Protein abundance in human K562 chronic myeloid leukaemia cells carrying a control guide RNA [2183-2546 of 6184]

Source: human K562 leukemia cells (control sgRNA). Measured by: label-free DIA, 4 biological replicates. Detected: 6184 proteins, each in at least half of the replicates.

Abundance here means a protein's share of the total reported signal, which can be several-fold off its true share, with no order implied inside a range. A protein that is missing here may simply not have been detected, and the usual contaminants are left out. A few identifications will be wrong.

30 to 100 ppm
- AARSD1
- AATF
- ABCB7
- ABCC1
- ABHD11
- ACADS
- ACAP2
- ACOX1
- ACSL1
- ACTR1A
- ADAM10
- ADNP
- ADPRS
- AHCTF1
- AKAP8L
- AMFR
- ANKRD17/ANKHD1
- AP1G1
- AP2A2
- AP3S1
- APMAP
- APOBEC3B
- APOOL
- ARFGAP2
- ARGLU1
- ARHGAP4
- ARID1A
- ARIH1
- ARMC1
- ASB6
- ATG3
- ATP6V1D
- AUP1
- AURKAIP1
- BCAS2
- BCL2L13
- BCR
- BCS1L
- BET1
- BNIP1
- BUD31
- CACNA1E
- CAST
- CAVIN2
- CBR1
- CCNB1
- CCNK
- CD2AP
- CDC16
- CDC73
- CDK5
- CDKAL1
- CELF2
- CENPA
- CENPC
- CETN2
- CHAF1B
- CHCHD7
- CHMP3
- CHMP7
- CIAO2A
- CLASP1
- CLPB
- CLPTM1L
- CMC2
- CMTR1
- CNOT10
- CNOT2
- CNOT3
- COA3
- COG5
- COX20
- CPSF2
- CSNK2A1
- CSRP1
- CTNND1
- CTSC
- CUL3
- CYFIP1
- DAPK1
- DBI
- DCPS
- DCUN1D1
- DERPC
- DPF2
- DPP7
- ECHDC1
- ECI2
- EIF2D
- ELAC2
- EMC4
- EMC8
- EPHX1
- EPHX2
- EPPK1
- EPS15L1
- EXOC4
- EXOC5
- EXOC7
- F11R
- FADS1
- FANCI
- FCHO1
- FDX1
- FERMT2
- FMNL1
- FNTA
- FRG1
- GALK2
- GALNT2
- GGPS1
- GID8
- GLB1
- GMFB
- GMPR
- GNL3L
- GPAA1
- GUSB
- HAGH
- HDAC6
- HEXIM1
- HGH1
- HINT2
- HMGN5
- HOXB9
- HPF1
- HSD17B12
- IFITM1/IFITM3
- INTS11
- ISCA2
- JUND
- KDM1A
- KIF11
- KIF22
- KNSTRN
- KTN1
- LACTB2
- LANCL2
- LARP4B
- LCP2
- LIG3
- LRRC37A2
- LRRC40
- LRWD1
- LSM3
- LSR
- LUC7L3
- MAD1L1
- MAP2K2
- MAPRE2
- MCAM
- MCCC1
- MDC1
- MDM4
- MEMO1
- MIEN1
- MIPEP
- MKRN2
- MMAB
- MMS19
- MMUT
- MOB4
- MORC3
- MPZL1
- MRI1
- MRPL11
- MRPL15
- MRPL16
- MRPL21
- MRPL3
- MRPL48
- MRPL58
- MRPS12
- MRPS25
- MRPS33
- MRPS35
- MRPS9
- MTIF2
- MYO15A
- MYO1C
- MYO9B
- N4BP1
- NBAS
- NCK1
- NCKAP1
- NDC80
- NDUFA2
- NDUFA4
- NELFE
- NFS1
- NIFK
- NIPBL
- NIPSNAP2
- NME6
- NOB1
- NOL10
- NOP53
- NPC2
- NRBP1
- NSUN4
- NSUN5
- NT5C
- NT5C2
- NTMT1
- NUBP1
- NUDT1
- NUP188
- NUTF2
- NVL
- NXF1
- OARD1
- OPLAH
- OSTC
- PAXX
- PC
- PDHX
- PDIA5
- PDRG1
- PDS5B
- PDXK
- PELO
- PHC2
- PHPT1
- PIEZO1
- PIK3CG
- PITRM1
- PKN1
- PKP3
- PLD1
- PLOD1
- PLPBP
- PML
- PMM2
- PNPO
- POLA1
- POLA2
- POLDIP3
- POLR1D
- POLR1E
- POP1
- PPP1R10
- PPP1R12A
- PPP4C
- PPP6R1
- PQBP1
- PRAME
- PRC1
- PRCC
- PRCP
- PRKAA1
- PSMD10
- PSME3IP1
- PTER
- PTPN7
- PTTG1IP
- PUDP
- PUM3
- QTRT1
- RAB11A
- RAB3GAP2
- RABGGTB
- RAP1GDS1
- RASSF7
- RBBP5
- RBM15
- RBM26/RBM27
- RBM4
- RBM42
- RCSD1
- RIOK1
- RNASEH2A
- RPA3
- RPIA
- RRP15
- RTF1
- RTN2
- SAP30BP
- SCAF4
- SCAMP3
- SDF4
- SEC16A
- SEC23IP
- SEL1L
- SEPHS1
- SEPTIN4
- SEPTIN6
- SH3GLB1
- SIRT5
- SKIC8
- SLAIN2
- SLC1A4
- SLC25A20
- SLC27A2
- SLC30A7
- SLC35B2
- SLC35F6
- SLC7A1
- SNRNP27
- SNX12
- SNX15
- SPAG9
- SPART
- SPC25
- SPR
- SPTAN1
- SRA1
- SRCAP
- SRPK2
- SSU72
- SSX2
- STAU1
- STOM
- STX3
- STXBP5
- SUGP2
- SUMO2
- SUN2
- SYMPK
- SYPL1
- SYVN1
- TATDN1
- TBCD
- TDP2
- TIMM21
- TIMM22
- TM9SF4
- TMEM205
- TMEM30A
- TMEM41B
- TOE1
- TP53BP1
- TRAFD1
- TRIM27
- TRIT1
- TRNT1
- TTC27
- TTK
- UBXN6
- UBXN7
- UCK2
- UGDH
- UMPS
- URB2
- URM1
- USP24
- UTP11
- UTP14A
- UTP25
- UTP4
- UTP6
- VKORC1
- VKORC1L1
- VPS16
- WDHD1
- WDR46
- WDR75
- XPO4
- YTHDC2
- ZC3H4
- ZC3HC1
- ZCCHC3
- ZNF326
- ZNF598
- ZNF638